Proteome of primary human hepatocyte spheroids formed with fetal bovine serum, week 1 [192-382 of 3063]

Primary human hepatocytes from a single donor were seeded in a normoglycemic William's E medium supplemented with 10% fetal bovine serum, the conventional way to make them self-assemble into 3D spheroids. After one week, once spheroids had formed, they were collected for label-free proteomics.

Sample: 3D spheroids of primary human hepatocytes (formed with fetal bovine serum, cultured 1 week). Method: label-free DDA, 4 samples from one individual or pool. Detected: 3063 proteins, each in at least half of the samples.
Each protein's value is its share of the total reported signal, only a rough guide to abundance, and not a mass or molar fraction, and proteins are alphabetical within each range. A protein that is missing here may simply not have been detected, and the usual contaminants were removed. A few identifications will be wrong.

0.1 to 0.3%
ADH1A (Alcohol dehydrogenase 1A); BHMT (Betaine--homocysteine S-methyltransferase 1); COX4I1 (Cytochrome c oxidase subunit 4 isoform 1, mitochondrial); GLYAT (Glycine N-acyltransferase); GPI (Glucose-6-phosphate isomerase); RPLP0/RPLP0P6 (Large ribosomal subunit protein uL10); TAGLN2 (Transgelin-2); UGT2B4 (UDP-glucuronosyltransferase 2B4); YWHAZ (14-3-3 protein zeta/delta).

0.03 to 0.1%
AADAC (Arylacetamide deacetylase); ACO1 (Cytoplasmic aconitate hydratase); ACO2 (Aconitate hydratase, mitochondrial); ACOT1 (Acyl-coenzyme A thioesterase 1); ACOT13 (Acyl-coenzyme A thioesterase 13); ACOX1 (Peroxisomal acyl-coenzyme A oxidase 1); ADH5 (Alcohol dehydrogenase class-3); AGMAT (Guanidino acid hydrolase, mitochondrial); AHSG (Alpha-2-HS-glycoprotein); AIFM1 (Apoptosis-inducing factor 1, mitochondrial); AK3 (GTP:AMP phosphotransferase AK3, mitochondrial); AK4 (Adenylate kinase 4, mitochondrial); AKR1A1 (Aldo-keto reductase family 1 member A1); AKR1C4 (Aldo-keto reductase family 1 member C4); AKR1D1 (Aldo-keto reductase family 1 member D1).
AKR7A3 (Aldo-keto reductase family 7 member A3); ALDH9A1 (4-trimethylaminobutyraldehyde dehydrogenase); ANXA4 (Annexin A4); AOX1 (Aldehyde oxidase); APOA1 (Apolipoprotein A-I); APOA2 (Apolipoprotein A-II); APOB (Apolipoprotein B-100); APRT (Adenine phosphoribosyltransferase); ARF4 (ADP-ribosylation factor 4); ASL (Argininosuccinate lyase); ATP5F1D (ATP synthase F(1) complex subunit delta, mitochondrial); ATP5MF (ATP synthase F(0) complex subunit f, mitochondrial); ATP5MG (ATP synthase F(0) complex subunit g, mitochondrial); ATP5PD (ATP synthase peripheral stalk subunit d, mitochondrial); BPHL (Serine hydrolase BPHL).
C11orf54 (Ester hydrolase C11orf54); C1QBP (Complement component 1 Q subcomponent-binding protein, mitochondrial); CANX (Calnexin); CBR1 (Carbonyl reductase [NADPH] 1); CES2 (Cocaine esterase); CLTC (Clathrin heavy chain 1); CMBL (Carboxymethylenebutenolidase homolog); CMPK1 (UMP-CMP kinase); CNDP2 (Cytosolic non-specific dipeptidase); COMT (Catechol O-methyltransferase); COX5B (Cytochrome c oxidase subunit 5B, mitochondrial); COX6C (Cytochrome c oxidase subunit 6C); CYB5R3 (NADH-cytochrome b5 reductase 3); CYP1A2 (Cytochrome P450 1A2); CYP2C9 (Cytochrome P450 2C9).
CYP2E1 (Cytochrome P450 2E1); CYP3A5 (Cytochrome P450 3A5); CYP4F2 (Cytochrome P450 4F2); DBI (Acyl-CoA-binding protein); DDT/DDTL (D-dopachrome decarboxylase); DLD (Dihydrolipoyl dehydrogenase, mitochondrial); DLST (Dihydrolipoyllysine-residue succinyltransferase component of 2-oxoglutarate dehydrogenase complex, mitochondrial); EBP (3-beta-hydroxysteroid-Delta(8),Delta(7)-isomerase); ECI2 (Enoyl-CoA delta isomerase 2); EEF1B2 (Elongation factor 1-beta); EEF1G (Elongation factor 1-gamma); EIF4A1 (Eukaryotic initiation factor 4A-I); EPHX2 (Bifunctional epoxide hydrolase 2); ERGIC1 (Endoplasmic reticulum-Golgi intermediate compartment protein 1); ESD (S-formylglutathione hydrolase).
ETFDH (Electron transfer flavoprotein-ubiquinone oxidoreductase, mitochondrial); FAH (Fumarylacetoacetase); FGA (Fibrinogen alpha chain); FGB (Fibrinogen beta chain); FGG (Fibrinogen gamma chain); FH (Fumarate hydratase, mitochondrial); FLNB (Filamin-B); FMO3 (Flavin-containing monooxygenase 3); FTL (Ferritin light chain); GATD3 (Glutamine amidotransferase-like class 1 domain-containing protein 3, mitochondrial); GBE1 (1,4-alpha-glucan-branching enzyme); GDI2 (Rab GDP dissociation inhibitor beta); GLDC (Glycine dehydrogenase (decarboxylating), mitochondrial); GSTK1 (Glutathione S-transferase kappa 1); GSTO1 (Glutathione S-transferase omega-1).
H1-2 (Histone H1.2); HGD (Homogentisate 1,2-dioxygenase); HIBADH (3-hydroxyisobutyrate dehydrogenase, mitochondrial); HIBCH (3-hydroxyisobutyryl-CoA hydrolase, mitochondrial); HINT2 (Adenosine 5'-monophosphoramidase HINT2); HNRNPA0 (Heterogeneous nuclear ribonucleoprotein A0); HNRNPA1/HNRNPA1L3/HNRNPA1L2 (Heterogeneous nuclear ribonucleoprotein A1); HNRNPC/HNRNPCL1/HNRNPCL3/… (Heterogeneous nuclear ribonucleoproteins C1/C2); HP (Haptoglobin); HRG (Histidine-rich glycoprotein); HSD11B1 (11-beta-hydroxysteroid dehydrogenase 1); HSD17B6 (17-beta-hydroxysteroid dehydrogenase type 6); HSDL2 (Hydroxysteroid dehydrogenase-like protein 2); HSP90AA1 (Heat shock protein HSP 90-alpha); HSPA1A/HSPA1B (Heat shock 70 kDa protein 1A).
HSPA9 (Stress-70 protein, mitochondrial); IQGAP2 (Ras GTPase-activating-like protein IQGAP2); ISOC2 (Isochorismatase domain-containing protein 2); IVD (Isovaleryl-CoA dehydrogenase, mitochondrial); LAMP2 (Lysosome-associated membrane glycoprotein 2); LGALS1 (Galectin-1); LMAN1 (Protein ERGIC-53); LMNA (Prelamin-A/C); LRRC59 (Leucine-rich repeat-containing protein 59); MAOA (Amine oxidase [flavin-containing] A); MAT1A (S-adenosylmethionine synthase isoform type-1); MIF (Macrophage migration inhibitory factor); MMUT (Methylmalonyl-CoA mutase, mitochondrial); MSN (Moesin); MTCH2 (Mitochondrial carrier homolog 2).
MTTP (Microsomal triglyceride transfer protein large subunit); MYL12B (Myosin regulatory light chain 12B); NME2/NME2P1 (Nucleoside diphosphate kinase B); NNMT (Nicotinamide N-methyltransferase); NNT (NAD(P) transhydrogenase, mitochondrial); PARK7 (Parkinson disease protein 7); PBLD (Phenazine biosynthesis-like domain-containing protein); PCBP1 (Poly(rC)-binding protein 1); PDIA6 (Protein disulfide-isomerase A6); PGM1 (Phosphoglucomutase-1); PGM2 (Phosphopentomutase); POR (NADPH--cytochrome P450 reductase); PPIB (Peptidyl-prolyl cis-trans isomerase B); PRDX2 (Peroxiredoxin-2); PRDX4 (Peroxiredoxin-4).
PRDX5 (Peroxiredoxin-5, mitochondrial); PRXL2A (Peroxiredoxin-like 2A); PSME1 (Proteasome activator complex subunit 1); PSME2 (Proteasome activator complex subunit 2); PTBP1 (Polypyrimidine tract-binding protein 1); RAB1B (Ras-related protein Rab-1B); RACK1 (Small ribosomal subunit protein RACK1); RAP1B/RAP1BL (Ras-related protein Rap-1b); RDH16 (Retinol dehydrogenase 16); RPL12 (Large ribosomal subunit protein uL11); RPL15 (Large ribosomal subunit protein eL15); RPL18A (Large ribosomal subunit protein eL20); RPL23 (Large ribosomal subunit protein uL14); RPL3 (Large ribosomal subunit protein uL3); RPL31 (Large ribosomal subunit protein eL31).
RPL7 (Large ribosomal subunit protein uL30); RPL8 (Large ribosomal subunit protein uL2); RPLP2 (Large ribosomal subunit protein P2); RPN2 (Dolichyl-diphosphooligosaccharide--protein glycosyltransferase subunit 2); RPS13 (Small ribosomal subunit protein uS15); RPS16 (Small ribosomal subunit protein uS9); RPS17 (Small ribosomal subunit protein eS17); RPS2 (Small ribosomal subunit protein uS5); RPS20 (Small ribosomal subunit protein uS10); RPS3A (Small ribosomal subunit protein eS1); RPS7 (Small ribosomal subunit protein eS7); RPSA/RPSA2 (Small ribosomal subunit protein uS2); S100A10 (Protein S100-A10); S100A6 (Protein S100-A6); SAR1B (Small COPII coat GTPase SAR1B).
SARDH (Sarcosine dehydrogenase, mitochondrial); SCCPDH (Saccharopine dehydrogenase-like oxidoreductase); SDHB (Succinate dehydrogenase [ubiquinone] iron-sulfur subunit, mitochondrial); SELENBP1 (Methanethiol oxidase); SET/SETSIP (Protein SET); SHMT1 (Serine hydroxymethyltransferase, cytosolic); SLC25A1 (Tricarboxylate transport protein, mitochondrial); SLC25A6 (ADP/ATP translocase 3); SLC27A5 (Long-chain fatty acid transport protein 5); SORD (Sorbitol dehydrogenase); SPRYD4 (SPRY domain-containing protein 4); SSR4 (Translocon-associated protein subunit delta); STOM (Stomatin); SUCLG2 (Succinate--CoA ligase [GDP-forming] subunit beta, mitochondrial); TALDO1 (Transaldolase).
TF (Serotransferrin); TKFC (Triokinase/FMN cyclase); TKT (Transketolase); TMED10 (Transmembrane emp24 domain-containing protein 10); TMEM205 (Transmembrane protein 205); TPM3 (Tropomyosin alpha-3 chain); TPM4 (Tropomyosin alpha-4 chain); TPP1 (Tripeptidyl-peptidase 1); TUBB8 (Tubulin beta-8 chain); TUFM (Elongation factor Tu, mitochondrial); TYMP (Thymidine phosphorylase); UGT1A4 (UDP-glucuronosyltransferase 1A4); UQCRC1 (Cytochrome b-c1 complex subunit 1, mitochondrial); UQCRC2 (Cytochrome b-c1 complex subunit 2, mitochondrial); VCP (Transitional endoplasmic reticulum ATPase).
VDAC2 (Non-selective voltage-gated ion channel VDAC2); ZMPSTE24 (CAAX prenyl protease 1 homolog).